Glypican-4 (Gpc4) in Mus musculus [P51655]

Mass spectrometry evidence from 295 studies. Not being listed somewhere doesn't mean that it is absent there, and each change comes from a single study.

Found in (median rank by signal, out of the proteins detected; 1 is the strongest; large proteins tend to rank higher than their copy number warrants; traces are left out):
podocytes — #200 of 7400 (1 study)
cortico-hippocampal neurons — #170 of 3800 (1 study)
pulmonary artery smooth muscle cells — #400 of 2200 (1 study)
lymph node fibroblastic reticular cells — #470 of 2800 (1 study)
urine — #230 of 610 (5 studies, 210 to 330)
spinal cord neural stem cells — #680 of 5400 (1 study)
amniotic fluid — #220 of 530 (1 study)
hippocampal neurons — #850 of 7300 (2 studies, 350 to 1300)
primary neurons — #750 of 5000 (2 studies, 98 to 1400)
neocortex — #830 of 5100 (1 study)
skin fibroblasts — #910 of 5400 (1 study)
tenocytes — #1000 of 6200 (1 study)
CLU177 cells — #1000 of 4100 (1 study)
ovary — #1300 of 6900 (2 studies, 1100 to 1600)
neural stem cells — #1300 of 6000 (2 studies, 840 to 1800)
cortical cultures — #580 of 1100 (1 study)
TtT/GF cells — #830 of 2000 (1 study)
cortical neurons — #1400 of 5400 (6 studies, 720 to 3100)
lung fibroblasts — #1700 of 7100 (1 study)
Y1 cells — #1200 of 3400 (1 study)
embryonic fibroblasts — #1600 of 6400 (15 studies, middle half 800 to 2400)
MIN6 cells — #1500 of 5600 (2 studies, 780 to 2300)
reprogrammed hepatocytes — #1300 of 3800 (1 study)
pancreatic islets — #1600 of 5900 (5 studies, 1000 to 2200)
mixed forebrain culture — #1200 of 3300 (1 study)
thoracic aorta — #1900 of 7900 (1 study)
cortical astrocytes — #1800 of 6500 (1 study)
somites — #1900 of 7500 (1 study)
anterior presomitic mesoderm — #1900 of 7500 (1 study)
posterior presomitic mesoderm — #2000 of 7400 (1 study)
subcutaneous adipose tissue — #2100 of 8700 (1 study)
muscle stem cells — #1900 of 6900 (1 study)
saliva — #1200 of 2700 (1 study)
cardiac endothelial cells — #1100 of 2100 (1 study)
intestinal crypts — #1400 of 3800 (2 studies, 1400 to 1500)
nucleus pulposus — #1500 of 4300 (1 study)
ascites — #900 of 1500 (2 studies, 680 to 1100)
aorta — #1600 of 4400 (3 studies, 860 to 2700)
cerebrospinal fluid — #1100 of 2100 (2 studies, 920 to 1200)
gonadal white adipocytes — #2100 of 7600 (1 study)
skeletal muscle — #2100 of 7500 (2 studies, 1300 to 3000)
visceral adipose tissue — #2300 of 8700 (1 study)
cardiac outflow tract — #2000 of 6200 (1 study)
fibroblasts — #2400 of 7900 (1 study)
hippocampus — #1900 of 4800 (31 studies, middle half 1600 to 2200)
diaphragm — #2100 of 6100 (1 study)
left atrium — #2000 of 5300 (2 studies, 1800 to 2200)
testis — #2200 of 6600 (6 studies, 2000 to 3300)
head — #2100 of 5800 (1 study)
primary myoblasts — #1800 of 4100 (1 study)
right atrium — #2100 of 5500 (2 studies, 1800 to 2300)
cerebral cortex — #2300 of 6500 (10 studies, middle half 2000 to 3200)
kidney — #2200 of 5800 (18 studies, middle half 2000 to 2500)
aortic root — #1400 of 2400 (1 study)
sciatic nerve — #2000 of 4900 (4 studies, 1600 to 3200)
embryo — #2100 of 5400 (2 studies, 2100 to 2200)
pericytes — #2200 of 5000 (1 study)
pluripotent stem cells — #2600 of 7000 (1 study)
colon epithelial cells — #2600 of 7300 (2 studies, 2400 to 2900)
hepatoma cells — #2900 of 8600 (1 study)
tendon — #1900 of 3600 (1 study)
peripheral nerve — #1700 of 2900 (1 study)
NIH-3T3 cells — #2500 of 6200 (2 studies, 1200 to 3800)
cerebral microvessels — #1500 of 2300 (1 study)
mIMCD3 cells — #2300 of 5400 (1 study)
hepatocytes — #2700 of 7100 (2 studies, 2100 to 3200)
embryonic cerebral cortex — #2500 of 6200 (2 studies, 2000 to 3000)
cultured hippocampal neurons — #2100 of 4400 (1 study)
embryo head — #2800 of 7400 (1 study)
hypothalamus — #2600 of 6200 (4 studies, 2000 to 3100)
lung — #2600 of 6500 (12 studies, middle half 1800 to 3100)
stomach — #2900 of 7700 (3 studies, 2400 to 3400)
cardiomyocytes — #2500 of 5500 (1 study)
embryonic stem cells — #2600 of 5700 (10 studies, middle half 1700 to 3600)
colon epithelium (Mus musculus with Citrobacter rodentium) — #2700 of 6300 (1 study)
gonadal adipose tissue — #2800 of 6400 (1 study)
quadriceps muscle — #2300 of 4200 (2 studies, 2000 to 2600)
colon — #3300 of 8800 (3 studies, 2300 to 4600)
right ventricle — #2500 of 4900 (3 studies, 1900 to 3500)
subcutaneous white adipose tissue — #2800 of 5900 (2 studies, 2400 to 3200)
3T3-L1 adipocytes — #2000 of 3000 (1 study)
adipose tissue — #3000 of 6500 (1 study)
granulosa cells — #2100 of 3200 (1 study)
MII oocytes — #2800 of 5200 (2 studies, 2600 to 3000)
late 2-cell embryo — #2800 of 5200 (2 studies, 2500 to 3200)
heart left ventricle — #2800 of 5000 (1 study)
prefrontal cortex — #3000 of 5600 (4 studies, 2900 to 3900)
back skin — #2400 of 3600 (1 study)
kidney tubules — #3100 of 6100 (2 studies, 2800 to 3400)
heart — #3100 of 5900 (6 studies, 2000 to 3800)
late 1-cell embryo — #2900 of 5200 (2 studies, 2700 to 3000)
intestinal organoids — #2700 of 4600 (1 study)
small intestine epithelium — #2800 of 4900 (1 study)
left ventricle — #2800 of 4800 (3 studies, 2600 to 3100)
full-grown oocytes — #2700 of 4200 (1 study)
brown adipose tissue — #3200 of 6000 (5 studies, 2200 to 4000)
brain — #3300 of 6300 (22 studies, middle half 2600 to 3800)
soleus muscle — #3000 of 5000 (3 studies, 2800 to 3100)
gastruloids — #3200 of 5500 (1 study)
kidney glomerulus — #4100 of 8800 (1 study)
intestine — #3900 of 7800 (2 studies, 3600 to 4100)
circle of Willis — #2800 of 4000 (1 study)
liver — #3600 of 6500 (26 studies, middle half 3100 to 4100)
large intestine — #3800 of 7300 (1 study)
frontal cortex — #3300 of 5400 (2 studies, 2400 to 4200)
striatum — #3800 of 7200 (4 studies, 3600 to 4400)
glomerulus — #3600 of 6300 (3 studies, 1100 to 4000)
distal colon — #3600 of 6000 (1 study)
ileum — #3700 of 6100 (1 study)
small intestine — #4100 of 6900 (1 study)
glomeruli — #5000 of 9700 (1 study)
spleen — #4600 of 8100 (2 studies, 4000 to 5200)
thalamus — #4900 of 8800 (1 study)
paw skin — #4400 of 6900 (2 studies, 4300 to 4400)
spinal cord stem cell cultures — #4900 of 7700 (1 study)
cortex — #4600 of 6700 (1 study)
intestinal epithelial cells — #5000 of 7300 (1 study)
Hepa 1-6 cells — #5200 of 7800 (1 study)

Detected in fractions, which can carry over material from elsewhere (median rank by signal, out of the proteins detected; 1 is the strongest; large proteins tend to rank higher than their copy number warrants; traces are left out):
embryonic stem cells, cell surface — #39 of 1000 (1 study)
mouse embryonic fibroblasts, extracellular vesicles — #63 of 380 (1 study)
MC3T3-E1 cells, matrix vesicles — #140 of 1600 (1 study)
prostate organoids, culture medium — #71 of 310 (1 study)
reprogrammed hepatocytes, culture medium — #180 of 1700 (1 study)
frontal cortex, synaptosomes — #270 of 3000 (1 study)
neocortex, polysomes — #250 of 2000 (1 study)
embryonic fibroblasts, membranes — #360 of 3700 (1 study)
cerebellar neurons, axons — #220 of 1100 (1 study)
cortical neurons, membranes — #310 of 1900 (1 study)
brain, RNA-bound proteins (XRNAX) — #180 of 670 (1 study)
8661 pancreatic cancer cells, culture medium — #460 of 2600 (1 study)
astrocytes, culture medium — #530 of 3400 (1 study)
cortical neuron neurites, neurites — #660 of 4500 (1 study)
neocortex, 80S ribosomes — #520 of 2200 (1 study)
primary myoblasts, cytoplasm — #680 of 3800 (1 study)
bone marrow neutrophils, neutrophil extracellular traps (Mus musculus with SFTS virus) — #830 of 4200 (1 study)
9091 pancreatic cancer cells, culture medium — #740 of 2700 (1 study)
cerebral cortex, synaptoneurosomes — #1300 of 8600 (1 study)
brain, synaptoneurosomes — #1000 of 4300 (1 study)
brain, membranes — #1300 of 4600 (1 study)
kidney, nuclear extract — #1700 of 7200 (1 study)
hippocampus, synaptosomes — #2000 of 8100 (1 study)

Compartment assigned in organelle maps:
plasma membrane — cortical neurons, primary neurons, E14TG2a cells

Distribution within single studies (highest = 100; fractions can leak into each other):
hippocampus 100, cerebral cortex 80, cerebellum 25
kidney 100, brain 60, liver 44
gonadal adipose tissue 100, kidney 88, stomach 79, subcutaneous white adipose tissue 73, down to bone marrow 29
fractions of neural stem cells: nucleus 100, whole 24, cytosol 23
hippocampus 100, septum 57, striatum 40, olfactory bulb 37, down to cerebellum 15
fractions of 4T1 cells: small extracellular vesicles 100, blebbisomes 19, 2800 g pellet 8, large extracellular vesicles 8

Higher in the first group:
conditioned medium of lethally irradiated mouse 3T3-J2 fibroblast feeder cells | low-quality vs standard-quality feeder layer, medium at 16 h | 2.9-fold (n=3)
secreted proteins in concentrated culture supernatant of mouse 9091 pancreatic cancer cells | trametinib plus nintedanib (3 days) vs untreated | 1.6-fold (n=3)
secreted proteins in concentrated culture supernatant of mouse 9091 pancreatic cancer cells | trametinib plus nintedanib (7 days) vs untreated | 4.2-fold (n=3)
amniotic fluid of mouse fetuses | day 15 vs day 13 | 2.1-fold (n=3)
blood plasma of ApoE knockout mice | Stab1 knockout vs Stab1 wild type, both on ApoE knockout background | quantified only in ApoE-Stab1-KO (n=5)
brown adipose tissue of mice | Emc3 knockout vs floxed control | 2.2-fold (n=3)
cerebrospinal fluid of 3-month-old C57BL/6J mice | pexidartinib (PLX3397) microglia depletion vs untreated control | 2.2-fold (n=9)
corpus callosum of mice | lysolecithin lesion at 7 dpi vs no injection | 1.6-fold (n=4)
corpus callosum of mice | lysolecithin lesion at 14 dpi vs no injection | 1.6-fold (n=5)
mouse embryonic fibroblasts and early iPSC colonies during reprogramming with Yamanaka factors | CYLD-deficient vs wild-type, day 4 of reprogramming | 2.1-fold (n=3)
mouse embryonic stem cell-derived gastruloids | 48 h vs 0 h | 1.5-fold (n=3)
mouse embryonic stem cell-derived gastruloids | 72 h vs 0 h | 1.6-fold (n=3)
mouse embryonic stem cell-derived gastruloids | 96 h vs 0 h | 1.6-fold (n=3)
mouse embryonic stem cell-derived gastruloids | 120 h vs 0 h | 1.5-fold (n=3)
inguinal white adipose tissue of adult male C57BL/6J mice | high-fat diet-induced obesity vs chow-fed control | 1.8-fold (n=5)
left ventricle of adult mice | high-fat diet and L-NAME vs standard chow diet | 1.7-fold (n=5)
liver of mice | advanced NASH (fibrotic) vs normal | 1.7-fold (n=8)
proximal colon of mice | treated vs untreated | 1.6-fold (n=8)

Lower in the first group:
3T3-L1 adipocytes differentiated in culture | Lactobacillus reuteri lysate vs untreated, day 8 of differentiation | 1.7-fold (n=4)
amniotic fluid of mouse fetuses | day 17 vs day 15 | 24-fold (n=3)
amniotic fluid of mouse fetuses | day 17 vs day 11 | 3-fold (n=3)
FACS-sorted blood progenitor cells from mice | GATA-2 -77 enhancer mutant vs wild type | 7.1-fold (n=3)
decellularized extracellular matrix of colon from mice | DSS colitis day 80 vs healthy | 1.9-fold (n=5)
mouse embryonic fibroblasts and early iPSC colonies during reprogramming with Yamanaka factors | day 3 vs day 0 of reprogramming, CYLD-deficient | 1.8-fold (n=3)
female 1.8 XX mouse embryonic stem cells | XO vs XX wild type | 2-fold (n=6)
chromatin purified by SPACE from 46C mouse embryonic stem cells | 2i + LIF medium vs serum + LIF medium | 1.5-fold (n=2)
medium conditioned for 24 h by gonadal white adipose tissue adipocytes from high-fat-diet-fed mice | medium from Atg7 knockout adipocytes vs medium from wild type adipocytes, both on high-fat diet | 3.6-fold (n=4)
kidney of adult mice | unilateral ureteral obstruction vs sham operation | 2.4-fold (n=5)
kidney of C57BL/6J mice | 4 weeks vs 1 week of age | 1.7-fold (n=10)
kidney of adult male C57BL/6 mice | sepsis-associated acute kidney injury vs sepsis without kidney injury, both 24 h after LPS | 1.9-fold (n=6)
kidney of male mice | ischemia-reperfusion injury vs sham, both on control diet | 2.5-fold (n=3)
kidney of male mice | ischemia-reperfusion injury vs sham, both on methionine-deprived diet | 1.7-fold (n=3)
quiescent primary lung fibroblasts from mice, grown to confluence in culture | 450 mOsm/l medium vs 350 mOsm/l control, both at 37 °C | 1.3-fold (n=2)
matrix vesicles isolated from extracellular matrix of MC3T3-E1 mouse osteoblast cultures | day 21 vs day 7 of osteogenic differentiation | 6.6-fold (n=3)
SILAC heavy-labelled mouse MIN6 insulinoma cells | lean-mouse adipocyte EVs (ultracentrifugation) vs vehicle | 2-fold (n=4)
SILAC heavy-labelled mouse MIN6 insulinoma cells | obese-mouse adipocyte EVs (ultracentrifugation) vs vehicle | 3.7-fold (n=4)
neocortex lysate of CD-1 mice | E15.5 vs E14 | 1.9-fold (n=3)
neocortex lysate of CD-1 mice | P0 vs E17 | 2.2-fold (n=3)
neural stem cells differentiated in culture from mouse E14 embryonic stem cells | Mettl9 knockout vs wild type | 3-fold (n=3)
primary hepatocytes isolated from liver of adult male C57BL/6NTac mice and 2D-cultured vs liver of adult male C57BL/6NTac mice | 24 h 2D culture of primary hepatocytes vs whole liver | quantified only in Liver (n=8)
back skin of adult mice | imiquimod with vehicle gel vs vehicle gel only | 2.2-fold (n=6)
spleen of C57BL/6J mice | 4 weeks vs 1 week of age | 3.1-fold (n=10)
superior mesenteric artery of 14-week-old mice | smooth muscle-specific LRP1 knockout vs wild type | quantified only in wild type (n=4)

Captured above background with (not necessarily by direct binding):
primary hippocampal neurons from wild-type neonatal mice cultured to DIV12, biotinylated by antibody-guided proximity labeling | anti-IgLON5 antibody-induced IgLON5 cluster proximity labeling vs control IgG labeling | 6.5-fold (n=4)
immunoprecipitates from mouse hippocampus extract | anti-α1 IP vs anti-Gria2/3 control IP | 15-fold (n=4)
immunoprecipitates from mouse hippocampus extract | anti-α5 IP vs anti-Gria2/3 control IP | 3-fold (n=4)
immunoprecipitates from mouse hippocampus extract | anti-Neuroligin 2 IP vs anti-Gria2/3 control IP | 2.7-fold (n=4)
anti-GFP pull-downs from mouse MIN6 cells expressing GFP-liprin-α1 vs anti-GFP pull-downs from mouse MIN6 cells expressing GFP | GFP-liprin-α1 pull-down vs GFP alone, basal glucose | quantified only in Liprin basal (n=3)

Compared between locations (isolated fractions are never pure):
Mus musculus | hippocampus vs cerebral cortex | 1.7-fold higher (n=16)
Mus musculus | kidney vs brain | 1.6-fold higher (n=2)
Mus musculus nuclear extract | kidney vs liver, ZT4 | 2-fold higher (n=3)
Mus musculus nuclear extract | kidney vs liver, ZT7 | 1.7-fold higher (n=3)
heart tissue of mice | left atrium vs left ventricle | 5.5-fold higher (n=3)
Mus musculus | liver vs brain | 1.4-fold lower (n=2)
Mus musculus nuclear extract | lung vs liver, ZT7 | 1.6-fold higher (n=3)
mouse neural stem cells | nucleus vs whole cell input | 4.1-fold higher (n=4)
mouse neural stem cells | nucleus vs cytosol | 4.3-fold higher (n=4)
heart tissue of mice | right atrium vs right ventricle | 3.4-fold higher (n=3)